## LOC100284103 Pyruvate dehydrogenase E1 component subunit beta, Zea mays

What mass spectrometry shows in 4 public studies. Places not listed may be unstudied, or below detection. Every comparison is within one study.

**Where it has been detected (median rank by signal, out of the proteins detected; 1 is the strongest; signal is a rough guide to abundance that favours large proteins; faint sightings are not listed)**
  leaf; no. 460 of 1500 (1 study)
  embryo; no. 890 of 1700 (1 study)
  root; no. 1500 of 3700 (2 studies, 1100 to 1900)

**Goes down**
  PEG osmotic stress vs control in sensitive line, in leaves of popcorn maize seedlings of the osmotic-sensitive inbred line 1877-3: 2x (n=3)